# Neurospora crassa Xaa-Pro aminopeptidase (NCU05971)

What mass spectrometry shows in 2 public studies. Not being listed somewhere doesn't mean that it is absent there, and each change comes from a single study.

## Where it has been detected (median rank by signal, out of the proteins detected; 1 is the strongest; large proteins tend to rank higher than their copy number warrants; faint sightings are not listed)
- mycelium [#1900 of 3600 (1 study)]
- conidia [#1900 of 3600 (1 study)]
- cultured cells [#2000 of 3600 (1 study)]